# Arabidopsis thaliana At1g07940 (Elongation factor 1-alpha) [AT1G07940]

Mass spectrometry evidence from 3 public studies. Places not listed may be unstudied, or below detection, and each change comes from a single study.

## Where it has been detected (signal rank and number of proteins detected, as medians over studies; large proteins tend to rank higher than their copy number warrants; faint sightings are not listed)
leaf epidermis	no. 49 of 3700 (1 study)
leaf epidermis (Arabidopsis thaliana with Fusarium graminearum)	no. 58 of 3600 (1 study)

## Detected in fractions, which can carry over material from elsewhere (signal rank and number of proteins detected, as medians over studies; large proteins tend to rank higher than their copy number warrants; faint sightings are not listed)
leaf, apoplastic fluid	no. 280 of 1300 (1 study)

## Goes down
carbon starvation vs control with carbon — Arabidopsis thaliana Col-0 plants — 3x (n=4)
nitrogen starvation vs control with nitrogen — Arabidopsis thaliana Col-0 plants — 2.2x (n=4)
nitrogen starvation vs control with nitrogen, in atg5 knockout — Arabidopsis thaliana plants — 2x (n=4)
nitrogen starvation vs control with nitrogen, in atg7 knockout — Arabidopsis thaliana plants — 2.2x (n=4)
nitrogen starvation vs control with nitrogen, in atg8 nine-gene mutant — Arabidopsis thaliana plants — 1.8x (n=4)